**Sus scrofa Fatty acid-binding protein, liver (FABP1)**

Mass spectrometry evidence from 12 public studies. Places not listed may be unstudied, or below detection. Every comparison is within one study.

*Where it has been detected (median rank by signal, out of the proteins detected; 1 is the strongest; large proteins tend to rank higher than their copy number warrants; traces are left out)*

- liver | no. 6 of 3700 (2 studies, 2 to 10)
- jejunum | no. 7 of 1300 (1 study)
- cecum | no. 18 of 3500 (1 study)
- proximal colon | no. 28 of 3500 (1 study)
- liver | no. 26 of 1500 (1 study)
- duodenum | no. 44 of 3500 (1 study)
- jejunum | no. 44 of 3500 (1 study)
- stomach pylorus | no. 61 of 3000 (1 study)
- distal colon | no. 71 of 3200 (1 study)
- ileum | no. 93 of 3300 (1 study)
- jejunum (Sus scrofa domesticus with Porcine epidemic diarrhea virus) | no. 180 of 1300 (1 study)
- small intestine submucosa | no. 410 of 1300 (1 study)
- blood plasma | no. 680 of 1000 (1 study)

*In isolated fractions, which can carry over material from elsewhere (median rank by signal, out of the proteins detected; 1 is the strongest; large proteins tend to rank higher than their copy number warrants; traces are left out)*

- liver, cytosol | no. 3 of 1300 (1 study)
- liver, microsomes | no. 75 of 1600 (1 study)
- liver, microsomes | no. 64 of 1000 (2 studies, 18 to 110)
- wastewater, soluble fraction (Homo sapiens with Sus scrofa with Gallus gallus with Bos taurus with Rattus norvegicus with Mus musculus) | no. 100 of 620 (1 study)

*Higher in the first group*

- blood plasma of female Yorkshire pigs depleted of abundant proteins, 36 h into the experiment | abdominal sepsis with early APRV vs sham laparotomy | 2.2× (n=4)

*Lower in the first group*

- jejunum of 7-day-old piglets | PEDV infection vs uninfected control | 15× (n=7)
- liver microsomes of Göttingen minipigs | postnatal day 3 vs adult | 1.7× (n=4)
- liver microsomes of Göttingen minipigs | postnatal day 1 vs adult | 2.4× (n=4)
- liver microsomes of Göttingen minipigs | gestational day 108 vs adult | 2.4× (n=4)